## OEP163 (Outer envelope pore protein 16-3, chloroplastic/mitochondrial), Arabidopsis thaliana

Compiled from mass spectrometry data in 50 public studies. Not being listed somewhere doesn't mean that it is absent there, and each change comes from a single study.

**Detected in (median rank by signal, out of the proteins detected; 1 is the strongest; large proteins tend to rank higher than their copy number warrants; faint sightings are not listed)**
- seed: no. 550 of 7800 (1 study)
- root: no. 540 of 5700 (6 studies, 210 to 1200)
- rosette: no. 760 of 4600 (2 studies, 730 to 800)
- cultured cells: no. 710 of 3500 (3 studies, 490 to 1200)
- leaf trichomes: no. 520 of 940 (1 study)
- whole plant: no. 1200 of 4600 (5 studies, 670 to 2300)
- shoot: no. 1200 of 4400 (5 studies, 230 to 1700)
- leaf: no. 960 of 2600 (9 studies, middle half 840 to 1300)
- seedling: no. 1400 of 4100 (14 studies, middle half 990 to 1500)
- dry seed: no. 1700 of 2800 (1 study)
- leaf epidermis (Arabidopsis thaliana with Fusarium graminearum): no. 1900 of 3600 (1 study)
- leaf epidermis: no. 2200 of 3700 (1 study)
- cell suspension culture: no. 2900 of 4800 (1 study)
- mature pollen: no. 2500 of 3700 (1 study)

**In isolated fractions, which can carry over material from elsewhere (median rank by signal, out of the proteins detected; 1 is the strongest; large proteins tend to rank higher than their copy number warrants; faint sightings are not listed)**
- root, plasma membrane: no. 360 of 4800 (1 study)
- leaf, thylakoid membranes: no. 330 of 2000 (1 study)
- pollen, mitochondria: no. 220 of 880 (1 study)
- leaf, membranes: no. 300 of 1500 (1 study)
- seed, polysomes: no. 580 of 5300 (1 study)
- seed, monosomes: no. 1800 of 6300 (1 study)

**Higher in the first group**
- seeds of Arabidopsis thaliana accession Cvi-0 | imbibed (48 h) vs after-ripened seeds, monosomal fraction | 2.4-fold (n=3)

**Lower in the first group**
- Arabidopsis thaliana suspension cell cultures | phosphate vs phosphate-starved | 1.6-fold (n=4)
- whole seedlings of Arabidopsis thaliana Col-0 grown 3 days in the dark | 72 h white light vs 0 h (etiolated) | 1.7-fold (n=3)
- whole seedlings of Arabidopsis thaliana Col-0 grown 3 days in the dark | 96 h white light vs 0 h (etiolated) | 1.8-fold (n=3)
- 8-day-old dark-grown seedlings of Arabidopsis thaliana | lon1-1 mutant vs wild type Col-0 | 1.6-fold (n=3)
- Arabidopsis thaliana plants | carbon starvation vs control with carbon, in atg8 nine-gene mutant | 4-fold (n=4)

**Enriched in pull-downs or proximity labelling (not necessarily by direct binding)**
- anti-GFP pull-downs from three-week-old Arabidopsis thaliana plants | SWP73B-YFP pull-down vs YFP-only control | 2.1-fold (n=6)
- anti-GFP pull-downs from 3-week-old Arabidopsis thaliana plants | AtMC3-GFP pull-down vs wild-type (no GFP) pull-down, both after water withdrawal for 5 days | 11-fold (n=4)

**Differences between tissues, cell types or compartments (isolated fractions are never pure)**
- Arabidopsis thaliana | purified trichomes vs trichome-depleted leaf | 5.3-fold higher (n=4)